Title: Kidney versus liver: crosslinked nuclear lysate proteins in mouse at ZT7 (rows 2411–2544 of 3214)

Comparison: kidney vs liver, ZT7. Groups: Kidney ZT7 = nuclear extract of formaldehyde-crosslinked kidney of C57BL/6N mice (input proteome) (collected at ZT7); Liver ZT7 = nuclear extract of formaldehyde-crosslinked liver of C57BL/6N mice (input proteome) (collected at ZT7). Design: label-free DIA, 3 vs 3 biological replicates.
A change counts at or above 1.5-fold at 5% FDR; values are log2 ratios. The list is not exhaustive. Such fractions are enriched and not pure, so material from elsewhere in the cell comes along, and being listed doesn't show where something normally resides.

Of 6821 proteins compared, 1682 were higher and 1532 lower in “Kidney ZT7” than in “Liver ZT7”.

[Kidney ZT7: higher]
{"gene": "Vti1a", "protein_name": "Vesicle transport through interaction with t-SNAREs homolog 1A", "log2_fold_change": "+1.0", "consistent_replicates": "3/3", "q": 0.003}
{"gene": "Dut", "protein_name": "Deoxyuridine 5'-triphosphate nucleotidohydrolase", "log2_fold_change": "+1.0", "consistent_replicates": "3/3", "q": 0.002}
{"gene": "Ankmy2", "protein_name": "Ankyrin repeat and MYND domain-containing protein 2", "log2_fold_change": "+1.0", "consistent_replicates": "3/3", "q": 0.04}
{"gene": "Hexb", "protein_name": "Beta-hexosaminidase subunit beta", "log2_fold_change": "+1.0", "consistent_replicates": "3/3", "q": 0.001}
{"gene": "Vamp3", "protein_name": "Vesicle-associated membrane protein 3", "log2_fold_change": "+1.0", "consistent_replicates": "3/3", "q": 0.03}
{"gene": "Mrpl40", "protein_name": "Large ribosomal subunit protein mL40", "log2_fold_change": "+1.0", "consistent_replicates": "3/3", "q": 0.006}
{"gene": "Sav1", "protein_name": "Protein salvador homolog 1", "log2_fold_change": "+1.0", "consistent_replicates": "3/3", "q": 0.01}
{"gene": "Ublcp1", "protein_name": "Ubiquitin-like domain-containing CTD phosphatase 1", "log2_fold_change": "+1.0", "consistent_replicates": "3/3", "q": 0.004}
{"gene": "Hdac4", "protein_name": "Histone deacetylase 4", "log2_fold_change": "+1.0", "consistent_replicates": "3/3", "q": 0.01}
{"gene": "Dbi", "protein_name": "Acyl-CoA-binding protein", "log2_fold_change": "+1.0", "consistent_replicates": "3/3", "q": 0.003}
{"gene": "Echdc2", "protein_name": "Enoyl-CoA hydratase domain-containing protein 2, mitochondrial", "log2_fold_change": "+1.0", "consistent_replicates": "3/3", "q": 0.001}
{"gene": "Pip5k1c", "protein_name": "Phosphatidylinositol 4-phosphate 5-kinase type-1 gamma", "log2_fold_change": "+1.0", "consistent_replicates": "3/3", "q": 0.03}
{"gene": "Dctn1", "protein_name": "Dynactin subunit 1", "log2_fold_change": "+1.0", "consistent_replicates": "3/3", "q": 0.002}
{"gene": "Pan3", "protein_name": "PAN2-PAN3 deadenylation complex subunit Pan3", "log2_fold_change": "+1.0", "consistent_replicates": "3/3", "q": 0.02}
{"gene": "Etfa", "protein_name": "Electron transfer flavoprotein subunit alpha, mitochondrial", "log2_fold_change": "+1.0", "consistent_replicates": "3/3", "q": 0.003}
{"gene": "Fam20b", "protein_name": "Glycosaminoglycan xylosylkinase", "log2_fold_change": "+1.0", "consistent_replicates": "3/3", "q": 0.02}
{"gene": "Timm8b", "protein_name": "Mitochondrial import inner membrane translocase subunit Tim8 B", "log2_fold_change": "+1.0", "consistent_replicates": "3/3", "q": 0.001}
{"gene": "Igf2r", "protein_name": "Cation-independent mannose-6-phosphate receptor", "log2_fold_change": "+1.0", "consistent_replicates": "3/3", "q": 0.004}
{"gene": "Aftph", "protein_name": "Aftiphilin", "log2_fold_change": "+1.0", "consistent_replicates": "3/3", "q": 0.001}
{"gene": "Clta", "protein_name": "Clathrin light chain A", "log2_fold_change": "+1.0", "consistent_replicates": "3/3", "q": 0.002}
{"gene": "Extl2", "protein_name": "Exostosin-like 2", "log2_fold_change": "+1.0", "consistent_replicates": "3/3", "q": 0.02}
{"gene": "Appl1", "protein_name": "DCC-interacting protein 13-alpha", "log2_fold_change": "+1.0", "consistent_replicates": "3/3", "q": 0.01}
{"gene": "Cnksr3", "protein_name": "Connector enhancer of kinase suppressor of ras 3", "log2_fold_change": "+1.0", "consistent_replicates": "3/3", "q": 0.005}
{"gene": "Sgta", "protein_name": "Small glutamine-rich tetratricopeptide repeat-containing protein alpha", "log2_fold_change": "+1.0", "consistent_replicates": "3/3", "q": 0.03}
{"gene": "Htt", "protein_name": "Huntingtin", "log2_fold_change": "+1.0", "consistent_replicates": "3/3", "q": 0.02}
{"gene": "Mrpl49", "protein_name": "Large ribosomal subunit protein mL49", "log2_fold_change": "+1.0", "consistent_replicates": "3/3", "q": 0.003}
{"gene": "Cdc26", "protein_name": "Anaphase-promoting complex subunit CDC26", "log2_fold_change": "+1.0", "consistent_replicates": "3/3", "q": 0.002}
{"gene": "Clec11a", "protein_name": "C-type lectin domain family 11 member A", "log2_fold_change": "+1.0", "consistent_replicates": "3/3", "q": 0.01}
{"gene": "Myl12b", "protein_name": "Myosin regulatory light chain 12B", "log2_fold_change": "+1.0", "consistent_replicates": "3/3", "q": 0.001}
{"gene": "Mrpl41", "protein_name": "Large ribosomal subunit protein mL41", "log2_fold_change": "+1.0", "consistent_replicates": "3/3", "q": 0.006}
{"gene": "Bmpr2", "protein_name": "Bone morphogenetic protein receptor type-2", "log2_fold_change": "+1.0", "consistent_replicates": "3/3", "q": 0.02}
{"gene": "Gatd1", "protein_name": "Glutamine amidotransferase-like class 1 domain-containing protein 1", "log2_fold_change": "+1.0", "consistent_replicates": "3/3", "q": 0.001}
{"gene": "Myl6", "protein_name": "Myosin light polypeptide 6", "log2_fold_change": "+1.0", "consistent_replicates": "3/3", "q": 0.002}
{"gene": "Cab39", "protein_name": "Calcium-binding protein 39", "log2_fold_change": "+1.0", "consistent_replicates": "3/3", "q": 0.004}
{"gene": "Actn4", "protein_name": "Alpha-actinin-4", "log2_fold_change": "+1.0", "consistent_replicates": "3/3", "q": 0.002}
{"gene": "Dtymk", "protein_name": "Thymidylate kinase", "log2_fold_change": "+1.0", "consistent_replicates": "3/3", "q": 0.002}
{"gene": "Pgk1", "protein_name": "Phosphoglycerate kinase 1", "log2_fold_change": "+1.0", "consistent_replicates": "3/3", "q": 0.002}
{"gene": "Gng11", "protein_name": "Guanine nucleotide-binding protein G(I)/G(S)/G(O) subunit gamma-11", "log2_fold_change": "+1.0", "consistent_replicates": "3/3", "q": 0.02}
{"gene": "Cab39l", "protein_name": "Calcium-binding protein 39-like", "log2_fold_change": "+1.0", "consistent_replicates": "3/3", "q": 0.002}
{"gene": "Mrps33", "protein_name": "Small ribosomal subunit protein mS33", "log2_fold_change": "+1.0", "consistent_replicates": "3/3", "q": 0.002}
{"gene": "Eif4e3", "protein_name": "Eukaryotic translation initiation factor 4E type 3", "log2_fold_change": "+1.0", "consistent_replicates": "3/3", "q": 0.03}
{"gene": "Tln2", "protein_name": "Talin-2", "log2_fold_change": "+1.0", "consistent_replicates": "3/3", "q": 0.001}
{"gene": "Txn2", "protein_name": "Thioredoxin, mitochondrial", "log2_fold_change": "+1.0", "consistent_replicates": "3/3", "q": 0.005}
{"gene": "Lgalsl", "protein_name": "Galectin-related protein", "log2_fold_change": "+1.0", "consistent_replicates": "3/3", "q": 0.008}
{"gene": "Eea1", "protein_name": "Early endosome antigen 1", "log2_fold_change": "+1.0", "consistent_replicates": "3/3", "q": 0.001}
{"gene": "Rufy1", "protein_name": "RUN and FYVE domain-containing protein 1", "log2_fold_change": "+1.0", "consistent_replicates": "3/3", "q": 0.01}
{"gene": "Tbcc", "protein_name": "Tubulin-specific chaperone C", "log2_fold_change": "+1.0", "consistent_replicates": "3/3", "q": 0.004}
{"gene": "Mark2", "protein_name": "Serine/threonine-protein kinase MARK2", "log2_fold_change": "+1.0", "consistent_replicates": "3/3", "q": 0.003}
{"gene": "Gatd3", "protein_name": "Glutamine amidotransferase-like class 1 domain-containing protein 3, mitochondrial", "log2_fold_change": "+1.0", "consistent_replicates": "3/3", "q": 0.01}
{"gene": "Mtres1", "protein_name": "Mitochondrial transcription rescue factor 1", "log2_fold_change": "+1.0", "consistent_replicates": "3/3", "q": 0.006}
{"gene": "Actr1b", "protein_name": "Beta-centractin", "log2_fold_change": "+1.0", "consistent_replicates": "3/3", "q": 0.003}
{"gene": "Micos13", "protein_name": "MICOS complex subunit MIC13", "log2_fold_change": "+1.0", "consistent_replicates": "3/3", "q": 0.01}
{"gene": "Ranbp1", "protein_name": "Ran-specific GTPase-activating protein", "log2_fold_change": "+1.0", "consistent_replicates": "3/3", "q": 0.003}
{"gene": "Samm50", "protein_name": "Sorting and assembly machinery component 50 homolog", "log2_fold_change": "+1.0", "consistent_replicates": "3/3", "q": 0.004}
{"gene": "Map7", "protein_name": "Ensconsin", "log2_fold_change": "+1.0", "consistent_replicates": "3/3", "q": 0.004}
{"gene": "Yeats2", "protein_name": "YEATS domain-containing protein 2", "log2_fold_change": "+1.0", "consistent_replicates": "3/3", "q": 0.04}
{"gene": "Nisch", "protein_name": "Nischarin", "log2_fold_change": "+1.0", "consistent_replicates": "3/3", "q": 0.006}
{"gene": "Hmgb3", "protein_name": "High mobility group protein B3", "log2_fold_change": "+1.0", "consistent_replicates": "3/3", "q": 0.004}
{"gene": "Rere", "protein_name": "Arginine-glutamic acid dipeptide repeats protein", "log2_fold_change": "+1.0", "consistent_replicates": "3/3", "q": 0.006}
{"gene": "Fbxl15", "protein_name": "F-box/LRR-repeat protein 15", "log2_fold_change": "+1.0", "consistent_replicates": "3/3", "q": 0.004}
{"gene": "Serpina3k", "protein_name": "Serine protease inhibitor A3K", "log2_fold_change": "+1.0", "consistent_replicates": "3/3", "q": 0.002}
{"gene": "Myl9", "protein_name": "Myosin regulatory light polypeptide 9", "log2_fold_change": "+1.0", "consistent_replicates": "3/3", "q": 0.003}
{"gene": "Mtco1", "protein_name": "Cytochrome c oxidase subunit 1", "log2_fold_change": "+1.0", "consistent_replicates": "3/3", "q": 0.004}
{"gene": "Spta1", "protein_name": "Spectrin alpha chain, erythrocytic 1", "log2_fold_change": "+1.0", "consistent_replicates": "3/3", "q": 0.007}
{"gene": "Mrpl19", "protein_name": "Large ribosomal subunit protein bL19m", "log2_fold_change": "+1.0", "consistent_replicates": "3/3", "q": 0.007}
{"gene": "Gclm", "protein_name": "Glutamate--cysteine ligase regulatory subunit", "log2_fold_change": "+1.0", "consistent_replicates": "3/3", "q": 0.03}
{"gene": "Rars2", "protein_name": "Probable arginine--tRNA ligase, mitochondrial", "log2_fold_change": "+1.0", "consistent_replicates": "3/3", "q": 0.02}

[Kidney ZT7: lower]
{"symbol": "Mcts1", "protein_name": "Malignant T-cell-amplified sequence 1", "log2_fold_change": -0.9, "consistent_replicates": "3/3", "q": 0.007}
{"symbol": "Rps14", "protein_name": "Small ribosomal subunit protein uS11", "log2_fold_change": -0.9, "consistent_replicates": "3/3", "q": 0.003}
{"symbol": "Mettl13", "protein_name": "eEF1A lysine and N-terminal methyltransferase", "log2_fold_change": -0.9, "consistent_replicates": "3/3", "q": 0.006}
{"symbol": "Yod1", "protein_name": "Ubiquitin thioesterase OTU1", "log2_fold_change": -0.9, "consistent_replicates": "3/3", "q": 0.01}
{"symbol": "Manf", "protein_name": "Mesencephalic astrocyte-derived neurotrophic factor", "log2_fold_change": -0.9, "consistent_replicates": "3/3", "q": 0.001}
{"symbol": "Rrm1", "protein_name": "Ribonucleoside-diphosphate reductase large subunit", "log2_fold_change": -0.9, "consistent_replicates": "3/3", "q": 0.02}
{"symbol": "Elp1", "protein_name": "Elongator complex protein 1", "log2_fold_change": -0.9, "consistent_replicates": "3/3", "q": 0.004}
{"symbol": "Hectd1", "protein_name": "E3 ubiquitin-protein ligase HECTD1", "log2_fold_change": -0.9, "consistent_replicates": "3/3", "q": 0.01}
{"symbol": "Usp16", "protein_name": "Ubiquitin carboxyl-terminal hydrolase 16", "log2_fold_change": -0.9, "consistent_replicates": "3/3", "q": 0.04}
{"symbol": "Pex7", "protein_name": "Peroxisomal targeting signal 2 receptor", "log2_fold_change": -0.9, "consistent_replicates": "3/3", "q": 0.03}
{"symbol": "Fer", "protein_name": "Tyrosine-protein kinase Fer", "log2_fold_change": -0.9, "consistent_replicates": "3/3", "q": 0.03}
{"symbol": "Usp39", "protein_name": "Ubiquitin carboxyl-terminal hydrolase 39", "log2_fold_change": -0.9, "consistent_replicates": "3/3", "q": 0.004}
{"symbol": "Eif3h", "protein_name": "Eukaryotic translation initiation factor 3 subunit H", "log2_fold_change": -0.9, "consistent_replicates": "3/3", "q": 0.004}
{"symbol": "Eif3m", "protein_name": "Eukaryotic translation initiation factor 3 subunit M", "log2_fold_change": -0.9, "consistent_replicates": "3/3", "q": 0.005}
{"symbol": "Wdr26", "protein_name": "WD repeat-containing protein 26", "log2_fold_change": -0.9, "consistent_replicates": "3/3", "q": 0.006}
{"symbol": "Diaph1", "protein_name": "Protein diaphanous homolog 1", "log2_fold_change": -0.9, "consistent_replicates": "3/3", "q": 0.004}
{"symbol": "Fermt3", "protein_name": "Fermitin family homolog 3", "log2_fold_change": -0.9, "consistent_replicates": "3/3", "q": 0.02}
{"symbol": "Rnf149", "protein_name": "E3 ubiquitin-protein ligase RNF149", "log2_fold_change": -0.9, "consistent_replicates": "3/3", "q": 0.005}
{"symbol": "Rps17", "protein_name": "Small ribosomal subunit protein eS17", "log2_fold_change": -0.9, "consistent_replicates": "3/3", "q": 0.003}
{"symbol": "Casp7", "protein_name": "Caspase-7", "log2_fold_change": -0.9, "consistent_replicates": "3/3", "q": 0.03}
{"symbol": "Kmt2b", "protein_name": "Histone-lysine N-methyltransferase 2B", "log2_fold_change": -0.9, "consistent_replicates": "3/3", "q": 0.03}
{"symbol": "Tmem41b", "protein_name": "Transmembrane protein 41B", "log2_fold_change": -0.9, "consistent_replicates": "3/3", "q": 0.02}
{"symbol": "Plrg1", "protein_name": "Pleiotropic regulator 1", "log2_fold_change": -0.9, "consistent_replicates": "3/3", "q": 0.01}
{"symbol": "Asph", "protein_name": "Aspartyl/asparaginyl beta-hydroxylase", "log2_fold_change": -0.9, "consistent_replicates": "3/3", "q": 0.003}
{"symbol": "Tbk1", "protein_name": "Serine/threonine-protein kinase TBK1", "log2_fold_change": -0.9, "consistent_replicates": "3/3", "q": 0.05}
{"symbol": "Herc4", "protein_name": "Probable E3 ubiquitin-protein ligase HERC4", "log2_fold_change": -0.9, "consistent_replicates": "3/3", "q": 0.006}
{"symbol": "Elp2", "protein_name": "Elongator complex protein 2", "log2_fold_change": -0.9, "consistent_replicates": "3/3", "q": 0.006}
{"symbol": "Ddx21", "protein_name": "Nucleolar RNA helicase 2", "log2_fold_change": -0.9, "consistent_replicates": "3/3", "q": 0.004}
{"symbol": "Otulin", "protein_name": "Ubiquitin thioesterase otulin", "log2_fold_change": -0.9, "consistent_replicates": "3/3", "q": 0.005}
{"symbol": "Wdr45", "protein_name": "WD repeat domain phosphoinositide-interacting protein 4", "log2_fold_change": -0.9, "consistent_replicates": "3/3", "q": 0.004}
{"symbol": "Abcf2", "protein_name": "ATP-binding cassette sub-family F member 2", "log2_fold_change": -0.9, "consistent_replicates": "3/3", "q": 0.006}
{"symbol": "Ptgs1", "protein_name": "Prostaglandin G/H synthase 1", "log2_fold_change": -0.9, "consistent_replicates": "3/3", "q": 0.009}
{"symbol": "Ddi2", "protein_name": "Protein DDI1 homolog 2", "log2_fold_change": -0.9, "consistent_replicates": "3/3", "q": 0.01}
{"symbol": "Nfia", "protein_name": "Nuclear factor 1 A-type", "log2_fold_change": -0.9, "consistent_replicates": "3/3", "q": 0.002}
{"symbol": "Nrbf2", "protein_name": "Nuclear receptor-binding factor 2", "log2_fold_change": -0.9, "consistent_replicates": "3/3", "q": 0.01}
{"symbol": "Pja1", "protein_name": "E3 ubiquitin-protein ligase Praja-1", "log2_fold_change": -0.9, "consistent_replicates": "3/3", "q": 0.005}
{"symbol": "Mocs3", "protein_name": "Adenylyltransferase and sulfurtransferase MOCS3", "log2_fold_change": -0.9, "consistent_replicates": "3/3", "q": 0.003}
{"symbol": "Mars1", "protein_name": "Methionine--tRNA ligase, cytoplasmic", "log2_fold_change": -0.9, "consistent_replicates": "3/3", "q": 0.01}
{"symbol": "Ccdc47", "protein_name": "PAT complex subunit CCDC47", "log2_fold_change": -0.9, "consistent_replicates": "3/3", "q": 0.02}
{"symbol": "Smu1", "protein_name": "WD40 repeat-containing protein SMU1", "log2_fold_change": -0.9, "consistent_replicates": "3/3", "q": 0.01}
{"symbol": "Gart", "protein_name": "Trifunctional purine biosynthetic protein adenosine-3", "log2_fold_change": -0.9, "consistent_replicates": "3/3", "q": 0.008}
{"symbol": "Samhd1", "protein_name": "Deoxynucleoside triphosphate triphosphohydrolase SAMHD1", "log2_fold_change": -0.9, "consistent_replicates": "3/3", "q": 0.003}
{"symbol": "Nabp2", "protein_name": "SOSS complex subunit B1", "log2_fold_change": -0.9, "consistent_replicates": "3/3", "q": 0.03}
{"symbol": "Adgrl2", "protein_name": "Adhesion G protein-coupled receptor L2", "log2_fold_change": -0.9, "consistent_replicates": "3/3", "q": 0.01}
{"symbol": "Clk3", "protein_name": "Dual specificity protein kinase CLK3", "log2_fold_change": -0.9, "consistent_replicates": "3/3", "q": 0.006}
{"symbol": "Parp1", "protein_name": "Poly [ADP-ribose] polymerase 1", "log2_fold_change": -0.9, "consistent_replicates": "3/3", "q": 0.003}
{"symbol": "Eif2b4", "protein_name": "Translation initiation factor eIF2B subunit delta", "log2_fold_change": -0.9, "consistent_replicates": "3/3", "q": 0.005}
{"symbol": "F2", "protein_name": "Prothrombin", "log2_fold_change": -0.9, "consistent_replicates": "3/3", "q": 0.003}
{"symbol": "Nfkbib", "protein_name": "NF-kappa-B inhibitor beta", "log2_fold_change": -0.9, "consistent_replicates": "3/3", "q": 0.04}
{"symbol": "Septin9", "protein_name": "Septin-9", "log2_fold_change": -0.9, "consistent_replicates": "3/3", "q": 0.002}
{"symbol": "C3", "protein_name": "Complement C3", "log2_fold_change": -0.9, "consistent_replicates": "3/3", "q": 0.009}
{"symbol": "Flii", "protein_name": "Protein flightless-1 homolog", "log2_fold_change": -0.9, "consistent_replicates": "3/3", "q": 0.004}
{"symbol": "Elp3", "protein_name": "Elongator complex protein 3", "log2_fold_change": -0.9, "consistent_replicates": "3/3", "q": 0.02}
{"symbol": "Slc16a10", "protein_name": "Monocarboxylate transporter 10", "log2_fold_change": -0.9, "consistent_replicates": "3/3", "q": 0.04}
{"symbol": "Shc1", "protein_name": "SHC-transforming protein 1", "log2_fold_change": -0.9, "consistent_replicates": "3/3", "q": 0.007}
{"symbol": "Arpc1b", "protein_name": "Actin-related protein 2/3 complex subunit 1B", "log2_fold_change": -0.9, "consistent_replicates": "3/3", "q": 0.006}
{"symbol": "Vapa", "protein_name": "Vesicle-associated membrane protein-associated protein A", "log2_fold_change": -0.9, "consistent_replicates": "3/3", "q": 0.004}
{"symbol": "Wdr82", "protein_name": "WD repeat-containing protein 82", "log2_fold_change": -0.9, "consistent_replicates": "3/3", "q": 0.01}
{"symbol": "Usp10", "protein_name": "Ubiquitin carboxyl-terminal hydrolase 10", "log2_fold_change": -0.8, "consistent_replicates": "3/3", "q": 0.004}
{"symbol": "Fam114a1", "protein_name": "Protein Noxp20", "log2_fold_change": -0.8, "consistent_replicates": "3/3", "q": 0.03}
{"symbol": "Drg2", "protein_name": "Developmentally-regulated GTP-binding protein 2", "log2_fold_change": -0.8, "consistent_replicates": "3/3", "q": 0.03}
{"symbol": "Nav2", "protein_name": "Neuron navigator 2", "log2_fold_change": -0.8, "consistent_replicates": "3/3", "q": 0.01}
{"symbol": "Tut1", "protein_name": "Speckle targeted PIP5K1A-regulated poly(A) polymerase", "log2_fold_change": -0.8, "consistent_replicates": "3/3", "q": 0.02}
{"symbol": "Gmppa", "protein_name": "Mannose-1-phosphate guanylyltransferase regulatory subunit alpha", "log2_fold_change": -0.8, "consistent_replicates": "3/3", "q": 0.006}
{"symbol": "Bop1", "protein_name": "Ribosome biogenesis protein BOP1", "log2_fold_change": -0.8, "consistent_replicates": "3/3", "q": 0.03}
{"symbol": "Adh5", "protein_name": "Alcohol dehydrogenase class-3", "log2_fold_change": -0.8, "consistent_replicates": "3/3", "q": 0.02}
{"symbol": "Clcc1", "protein_name": "Chloride channel CLIC-like protein 1", "log2_fold_change": -0.8, "consistent_replicates": "3/3", "q": 0.02}